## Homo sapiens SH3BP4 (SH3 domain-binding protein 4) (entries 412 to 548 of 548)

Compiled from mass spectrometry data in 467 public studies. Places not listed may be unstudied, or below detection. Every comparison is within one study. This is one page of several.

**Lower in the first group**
* immortalized human KM155C25 skeletal muscle satellite cells; differentiation day 4 (96 h) vs proliferating myoblasts (day -1): 1.9× (n=3)
* human LNCaP prostate cancer cells vs human RWPE-1 benign prostate epithelial cells; LNCaP prostate cancer cells vs benign RWPE-1 cells, both in MEM: 2.9× (n=3)
* human OMM2.5 uveal melanoma cells expressing Cas9 with a doxycycline-inducible CDS2 sgRNA; doxycycline-induced CDS2 knockout vs DMSO vehicle: 1.7× (n=3)
* human PC-3 prostate cancer cells; long-term zinc treatment vs untreated: quantified only in PC-3 control (n=3)
* human PC3 prostate cancer cells vs human RWPE-1 benign prostate epithelial cells; PC3 prostate cancer cells vs benign RWPE-1 cells, both in MEM: 2.5× (n=3)
* human PC3 cells; compound T (48 h) vs DMSO: 1.5× (n=3)
* human ReNcell neural stem cells differentiated into neurons; day 3 vs day 0 of neuronal induction, 2D culture: 1.3× (n=2)
* human ReNcell neural stem cells differentiated into neurons; day 8 vs day 0 of neuronal induction, 2D culture: 1.6× (n=2)
* human ReNcell neural stem cells differentiated into neurons; day 18 vs day 0 of neuronal induction, 2D culture: 1.9× (n=2)
* human SKOV3-IP1 ovarian cancer cells; 500 nM decitabine vs untreated: 1.7× (n=3)
* human pluripotent stem cells differentiating into cerebral organoids; 4 days vs 0 min of differentiation: 1.7× (n=4)
* human pluripotent stem cells differentiating into cerebral organoids; 8 days vs 0 min of differentiation: 1.7× (n=4)
* human naive pluripotent stem cells differentiated in 2D culture toward trophectoderm; 2% DMSO vs N2B27 medium without DMSO: 1.6×

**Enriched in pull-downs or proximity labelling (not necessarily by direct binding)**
* PhastID proximity-labeling streptavidin pull-downs from human A549 cells; wild-type KRAS PhastID pull-down vs no-bait control: 140× (n=3)
* PhastID proximity-labeling streptavidin pull-downs from human A549 cells; KRAS G12C PhastID pull-down vs no-bait control: 80× (n=3)
* PhastID proximity-labeling streptavidin pull-downs from human A549 cells; KRAS G12D PhastID pull-down vs no-bait control: 89× (n=3)
* PhastID proximity-labeling streptavidin pull-downs from human A549 cells; KRAS G12V PhastID pull-down vs no-bait control: 44× (n=3)
* streptavidin pull-downs of biotinylated proteins from CD9-knockout human A549 lung epithelial cells; CD9-TurboID vs cytosolic TurboID, 30 min biotin: 4.2× (n=3)
* streptavidin pull-downs of biotinylated proteins from CD9-knockout human A549 lung epithelial cells; CD9-TurboID vs cytosolic TurboID, 60 min biotin: 8.2× (n=3)
* streptavidin pull-downs of biotinylated proteins from CD9-knockout human A549 lung epithelial cells; CD9-TurboID vs cytosolic TurboID, 240 min biotin: 17× (n=3)
* BirA*-FLAG bait BioID streptavidin pull-downs from human Flp-In T-REx 293 cells; Kir2.1 wild-type BioID vs transmembrane control BioID: quantified only in Kir2.1 WT (n=3)
* BirA*-FLAG bait BioID streptavidin pull-downs from human Flp-In T-REx 293 cells; Kir2.1 Δ314-315 mutant BioID vs transmembrane control BioID: quantified only in Kir2.1 mutant (n=3)
* streptavidin pull-downs of miniTurbo proximity labelling in human Flp-In T-REx 293 cells; LYN-miniTurbo pull-down vs GFP-miniTurbo, both DMSO: 6× (n=3)
* streptavidin pull-downs of biotinylated proteins from human HEK293 DPP9 knockout Flp-In T-REx cells; HA-miniTurboID-DPP9 pull-down vs DPP9 knockout cells without bait: quantified only in mTB-DPP9 bait (n=3)
* streptavidin pull-downs of biotinylated proteins from human Flp-In T-REx 293 cells expressing TurboID fusions; TurboID-TMEM192 vs cytosolic TurboID-NES, both after starvation and replenishment: 26× (n=3)
* streptavidin pull-downs from human HEK293T cells; miniTurbo-CSNK1G1 (30 min biotin) vs miniTurbo-V5 alone (60 min biotin): quantified only in CK1γ1 bait (n=3)
* streptavidin pull-downs from human HEK293T cells; miniTurbo-CSNK1G2 (30 min biotin) vs miniTurbo-V5 alone (60 min biotin): quantified only in CK1γ2 bait (n=3)
* streptavidin pull-downs from human HEK293T cells; miniTurbo-CSNK1G3 (30 min biotin) vs miniTurbo-V5 alone (60 min biotin): quantified only in CK1γ3 bait (n=3)
* streptavidin pull-downs from human HLF hepatocellular carcinoma cells expressing doxycycline-induced BirA-tagged proteins; BirA-alpha-catenin pull-down vs BirA empty vector: quantified only in BirA-CTNNA1 (n=3)
* streptavidin pull-downs of biotinylated proteins from human MRC-5/hTERT lung fibroblasts expressing TurboID fusions; TYK2-TurboID vs TurboID-GFP-NES, no IFN-α2: 2.2× (n=3)
* streptavidin pull-downs of biotinylated proteins from human MRC-5/hTERT lung fibroblasts expressing TurboID fusions; TYK2-TurboID vs TurboID-GFP-NES, both with IFN-α2 for 20 min: 2.1× (n=3)
* anti-GFP pull-downs from human U2OS cells; GFP-VPS4a pull-down vs GFP control pull-down: quantified only in VPS4a bait (n=3)

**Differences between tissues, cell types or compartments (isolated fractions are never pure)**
* Homo sapiens A549 cells; late vs early endosomes, infected without amphotericin B: 1.9× lower (n=3)
* Homo sapiens; blood outgrowth endothelial cells vs umbilical vein endothelial cells, both untreated: 1.9× higher (n=3)
* washed milk fat globules from human breast milk; milk fat globule membrane fraction vs intact milk fat globules: 6.9× higher (n=12)
* Homo sapiens cardiac progenitor cells extracellular vesicles; P1 subpopulation vs unfractionated bulk sEVs: 7× higher (n=4)
* small extracellular vesicles from human cardiac progenitor cell cultures, SEC-separated; P1 vs P2 subpopulation: 8.7× higher (n=4)
* Homo sapiens; cultured fibroblasts vs cultured keratinocytes: 4.3× higher (n=5)
* conditioned medium of human DiFi colorectal cancer cells grown in a 3D hollow-fiber bioreactor; heavy EVs vs small EVs: 24× lower (n=4)
* conditioned medium of human DiFi colorectal cancer cells grown in a 3D hollow-fiber bioreactor; non-vesicular fraction vs small EVs: quantified only in Small EVs (n=4)
* Homo sapiens; fibroblasts vs embryonic stem cells: 3.2× higher (n=3)
* Homo sapiens; fibroblasts vs iPSCs: 2.8× higher (n=3)
* Homo sapiens; foreskin fibroblasts vs H9 embryonic stem cells: 1.8× higher (n=3)
* Homo sapiens; foreskin fibroblasts vs HS980 embryonic stem cells: 1.9× higher (n=3)
* Homo sapiens; HCT116 vs HCT15 cells, both with BSA vehicle: 3.5× lower (n=6)
* Homo sapiens; hepatic stellate cells vs hepatocytes: quantified only in Stellate cells (n=3)
* Homo sapiens; HepG2 cells vs PH5CH hepatocytes: 3.3× lower (n=3)
* Homo sapiens; HLE cells vs PH5CH hepatocytes: 4.4× lower (n=3)
* Homo sapiens; HT-29 cells vs iPSCs: 1.6× lower (n=3)
* Homo sapiens; HUVECs vs iPSCs: 1.7× higher (n=3)
* Homo sapiens; KURAMOCHI vs OVSAHO cells: 2.2× higher (n=6)
* human neural stem cells; nucleus vs whole cell input: 1.7× higher (n=4)
* human neural stem cells; nucleus vs cytosol: 2× higher (n=4)
* Homo sapiens; islets vs exocrine tissue, non-pregnant: 2.1× lower (n=6)
* Homo sapiens; RKO cells vs iPSCs: 5.1× lower (n=3)
* human SW480 colorectal cancer cells; small extracellular vesicles vs cell lysate: quantified only in SW480 sEV (n=3)
* human SW480 colorectal cancer cells; large extracellular vesicles vs cell lysate: quantified only in SW480 lEV (n=3)
* human SW620 colorectal cancer cells; small extracellular vesicles vs cell lysate: quantified only in SW620 sEV (n=3)
* human SW620 colorectal cancer cells; large extracellular vesicles vs cell lysate: quantified only in SW620 lEV (n=3)
* Homo sapiens trophectoderm stem cells; extracellular vesicles vs whole cell lysate: 30× higher (n=6)

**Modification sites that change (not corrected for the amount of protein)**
* S11 phosphorylation (Q9P0V3): human cardiac myocytes (HCM) in culture; 10% serum (10 min) vs untreated: 4.7× higher (n=4)
* S11 phosphorylation (Q9P0V3): human OVCAR5 ovarian cancer cells; cisplatin for 24 h vs untreated, V5-CT45 cells: 2.9× higher (n=4)
* S122 phosphorylation (Q9P0V3): human pluripotent stem cells differentiating into cerebral organoids; 8 days vs 0 min of differentiation: 1.4× lower (n=4)
* S131 phosphorylation (Q9P0V3): human cardiac myocytes (HCM) in culture; 10% serum (10 min) vs untreated: 1.8× higher (n=4)
* S131 phosphorylation (Q9P0V3): human DLD-1 cells; 10% serum (10 min) vs untreated: 3.1× higher (n=4)
* S131 phosphorylation (Q9P0V3): human HaCaT cells; 10% serum (10 min) vs untreated: 5.7× higher (n=4)
* S131 phosphorylation (Q9P0V3): human MDA-MB-231 breast cancer cells; 500 nM HSND80 (4 h) vs DMSO: 2.2× lower (n=4)
* S131 phosphorylation (Q9P0V3): human OE19 oesophageal adenocarcinoma cells; lapatinib (24 h) vs DMSO: 3.2× lower (n=3)
* S131 phosphorylation (Q9P0V3): human OVCAR5 ovarian cancer cells; cisplatin for 24 h vs untreated, V5 control cells: 1.6× lower (n=4)
* S131 phosphorylation (Q9P0V3): human OVCAR5 ovarian cancer cells; cisplatin for 24 h vs untreated, V5-CT45 cells: 2.4× lower (n=4)
* S131 phosphorylation (Q9P0V3): human pluripotent stem cells differentiating into cerebral organoids; 4 days vs 0 min of differentiation: 1.4× lower (n=4)
* S131 phosphorylation (Q9P0V3): human pluripotent stem cells differentiating into cerebral organoids; 8 days vs 0 min of differentiation: 1.3× lower (n=4)
* S241 phosphorylation (Q9P0V3): human HCT116 cells; Salmonella infection (2 h) vs uninfected: 1.8× lower (n=3)
* S244 phosphorylation (Q9P0V3): human pluripotent stem cells differentiating into cerebral organoids; 4 days vs 0 min of differentiation: 3× lower (n=4)
* S244 phosphorylation (Q9P0V3): human pluripotent stem cells differentiating into cerebral organoids; 8 days vs 0 min of differentiation: 1.8× lower (n=4)
* S246 phosphorylation (Q9P0V3): human 5637 bladder cancer cells; hypoxia and glucose deprivation vs normoxia and glucose-replete: 2.6× higher (n=3)
* S246 phosphorylation (Q9P0V3): human 59M ovarian cancer cells; CT45 siRNA vs control siRNA, untreated: 2.7× lower (n=4)
* S246 phosphorylation (Q9P0V3): human HMEC-1 microvascular endothelial cells; calcium ionophore-derived EVs (30 min) vs PBS: 2× lower (n=3)
* S246 phosphorylation (Q9P0V3): human MIA PaCa-2 pancreatic cancer cells; MRTX1257 (24 h) vs DMSO: 1.9× higher (n=4)
* S246 phosphorylation (Q9P0V3): human PANC-1 pancreatic carcinoma cells; vvDD-IL2 vaccinia virus infection vs mock: 1.5× higher (n=4)
* S246 phosphorylation (Q9P0V3): human retinal pigment epithelial cells; USP7 inhibitor (4 h) vs untreated: 1.4× higher (n=2)
* S246 phosphorylation (Q9P0V3): human retinal pigment epithelial cells; okadaic acid vs untreated: 1.4× higher (n=3)
* S246 phosphorylation (Q9P0V3): differentiated human SGBS adipocytes at day 12 vs human SGBS preadipocytes; differentiated adipocytes (solvent) vs preadipocytes: 2.2× lower (n=4)
* S246 phosphorylation (Q9P0V3): human pluripotent stem cells differentiating into cerebral organoids; 4 days vs 0 min of differentiation: 2.6× lower (n=4)
* S246 phosphorylation (Q9P0V3): human pluripotent stem cells differentiating into cerebral organoids; 8 days vs 0 min of differentiation: 2.2× lower (n=4)
* S246 phosphorylation (Q9P0V3): human SW837 colorectal cancer cells; MRTX1257 (24 h) vs DMSO: 1.3× lower (n=4)
* S248 phosphorylation (Q9P0V3): human pluripotent stem cells differentiating into cerebral organoids; 4 days vs 0 min of differentiation: 2.1× lower (n=4)
* S248 phosphorylation (Q9P0V3): human pluripotent stem cells differentiating into cerebral organoids; 8 days vs 0 min of differentiation: 2.3× lower (n=4)
* S251 phosphorylation (Q9P0V3): human HaCaT cells; 10% serum (10 min) vs untreated: 2.7× lower (n=4)
* S251 phosphorylation (Q9P0V3): human HCT116 cells; Salmonella infection (2 h) vs uninfected: 1.5× higher (n=3)
* S251 phosphorylation (Q9P0V3): human retinal pigment epithelial cells; USP7 inhibitor (2 h) vs untreated: 4.2× higher (n=3)
* S251 phosphorylation (Q9P0V3): human retinal pigment epithelial cells; USP7 inhibitor (4 h) vs untreated: 6.7× higher (n=2)
* S251 phosphorylation (Q9P0V3): human retinal pigment epithelial cells; okadaic acid vs untreated: 10× higher (n=3)
* S271 phosphorylation (Q9P0V3): human BT-474 cells; 10% serum (10 min) vs untreated: 3.1× higher (n=4)
* S271 phosphorylation (Q9P0V3): human cardiac myocytes (HCM) in culture; 10% serum (10 min) vs untreated: 4.6× higher (n=4)
* S271 phosphorylation (Q9P0V3): human DLD-1 cells; 10% serum (10 min) vs untreated: 6.8× higher (n=4)
* S271 phosphorylation (Q9P0V3): human HaCaT cells; 10% serum (10 min) vs untreated: 11× higher (n=4)
* S271 phosphorylation (Q9P0V3): human ML-1 cells; 10% serum (10 min) vs untreated: 2.4× higher (n=4)
* S271 phosphorylation (Q9P0V3): human RPE-1 retinal pigment epithelial cells; kinase-dead DYRK1A(K188R)-SFB vs wild-type DYRK1A-SFB overexpression: 1.4× higher (n=4)
* S271 phosphorylation (Q9P0V3): human pluripotent stem cells differentiating into cerebral organoids; 4 days vs 0 min of differentiation: 1.8× lower (n=4)
* S271 phosphorylation (Q9P0V3): human pluripotent stem cells differentiating into cerebral organoids; 8 days vs 0 min of differentiation: 2× lower (n=4)
* S279 phosphorylation (Q9P0V3): human cardiac myocytes (HCM) in culture; 10% serum (10 min) vs untreated: 4.2× lower (n=4)
* S279 phosphorylation (Q9P0V3): human HaCaT cells; 10% serum (10 min) vs untreated: 2.6× lower (n=4)
* S279 phosphorylation (Q9P0V3): human foreskin fibroblast HFF-1 cells; monkeypox virus infection (24 h) vs mock: 2.9× lower (n=5)
* S279 phosphorylation (Q9P0V3): human MCF7 breast cancer cells; long-term estrogen-deprived (LTED) cells in their own estrogen-free medium vs parental cells in normal medium: 11× higher (n=3)
* S279 phosphorylation (Q9P0V3): human MIA PaCa-2 pancreatic cancer cells; MRTX1257 (24 h) vs DMSO: 1.6× higher (n=4)
* S279 phosphorylation (Q9P0V3): human ML-1 cells; 10% serum (10 min) vs untreated: 2.6× lower (n=4)
* S279 phosphorylation (Q9P0V3): human PANC-1 pancreatic carcinoma cells; vvDD-IL2 vaccinia virus infection vs mock: 1.6× lower (n=4)
* S279 phosphorylation (Q9P0V3): human pluripotent stem cells differentiating into cerebral organoids; 4 days vs 0 min of differentiation: 2.3× lower (n=4)
* S279 phosphorylation (Q9P0V3): human pluripotent stem cells differentiating into cerebral organoids; 8 days vs 0 min of differentiation: 2.1× lower (n=4)
* S279 phosphorylation (Q9P0V3): human T24 bladder cancer cells; hypoxia and glucose deprivation vs normoxia and glucose-replete: 1.7× higher (n=3)
* S279 phosphorylation (Q9P0V3): human U251 glioblastoma cells; 10 µM ALGERNON (72 h) vs untreated: 1.8× lower (n=4)
* S296 phosphorylation (Q9P0V3): human cardiac myocytes (HCM) in culture; 10% serum (10 min) vs untreated: 2.8× lower (n=4)
* S296 phosphorylation (Q9P0V3): human DLD-1 cells; 10% serum (10 min) vs untreated: 1.5× lower (n=4)
* S296 phosphorylation (Q9P0V3): human HaCaT cells; 10% serum (10 min) vs untreated: 1.6× lower (n=4)
* S296 phosphorylation (Q9P0V3): human ML-1 cells; 10% serum (10 min) vs untreated: 2.2× lower (n=4)
* S296 phosphorylation (Q9P0V3): human PANC-1 pancreatic carcinoma cells; vvDD-IL2 vaccinia virus infection vs mock: 1.3× higher (n=4)
* S296 phosphorylation (Q9P0V3): human retinal pigment epithelial cells; USP7 inhibitor (2 h) vs untreated: 2.1× lower (n=3)
* S296 phosphorylation (Q9P0V3): human retinal pigment epithelial cells; USP7 inhibitor (4 h) vs untreated: 1.9× lower (n=2)
* S296 phosphorylation (Q9P0V3): human retinal pigment epithelial cells; okadaic acid vs untreated: 1.8× lower (n=3)
* S42 phosphorylation (Q9P0V3): human cardiac myocytes (HCM) in culture; 10% serum (10 min) vs untreated: 1.9× higher (n=4)
* S42 phosphorylation (Q9P0V3): human HepG2 cells; 10% serum (10 min) vs untreated: 3.6× higher (n=4)
* S42 phosphorylation (Q9P0V3): human ML-1 cells; 10% serum (10 min) vs untreated: 120× higher (n=4)
* S42 phosphorylation (Q9P0V3): human WM239a melanoma cells stably expressing BRAF V600E; trametinib (1 µM, 2 h) vs DMSO: 2.9× lower (n=4)
* S44 phosphorylation (Q9P0V3): human cardiac myocytes (HCM) in culture; 10% serum (10 min) vs untreated: 170× lower (n=4)
* S44 phosphorylation (Q9P0V3): human HaCaT cells; 10% serum (10 min) vs untreated: 120× lower (n=4)
* S44 phosphorylation (Q9P0V3): human pluripotent stem cells differentiating into cerebral organoids; 4 days vs 0 min of differentiation: 1.8× lower (n=4)
* S44 phosphorylation (Q9P0V3): human pluripotent stem cells differentiating into cerebral organoids; 8 days vs 0 min of differentiation: 1.6× lower (n=4)
* S615 phosphorylation (Q9P0V3): human PANC-1 pancreatic carcinoma cells; vvDD-IL2 vaccinia virus infection vs mock: 3.1× lower (n=4)
* S637 phosphorylation (Q9P0V3): human RPE-1 retinal pigment epithelial cells; DYRK1A(WT)-SFB overexpression vs parental: 2.2× lower (n=4)
* S637 phosphorylation (Q9P0V3): human RPE-1 retinal pigment epithelial cells; kinase-dead DYRK1A(K188R)-SFB vs wild-type DYRK1A-SFB overexpression: 2.6× higher (n=4)
* S637 phosphorylation (Q9P0V3): human SW-480 colorectal adenocarcinoma cells; LB-100 (4 µM, 12 h) vs untreated: 3.4× higher (n=4)
* S877 phosphorylation (Q9P0V3): human RPE1 epithelial cells; DYRK1B-SFB overexpression (doxycycline, 36 h) vs DYRK1B control line: 1.4× lower (n=2)
* S877 phosphorylation (Q9P0V3): human RPE-1 retinal pigment epithelial cells; DYRK1A(WT)-SFB overexpression vs parental: 1.8× lower (n=4)
* S877 phosphorylation (Q9P0V3): human RPE-1 retinal pigment epithelial cells; kinase-dead DYRK1A(K188R)-SFB vs wild-type DYRK1A-SFB overexpression: 2.1× higher (n=4)
* S877 phosphorylation (Q9P0V3): human pluripotent stem cells differentiating into cerebral organoids; 4 days vs 0 min of differentiation: 2.1× lower (n=4)
* S877 phosphorylation (Q9P0V3): human pluripotent stem cells differentiating into cerebral organoids; 8 days vs 0 min of differentiation: 2.4× lower (n=4)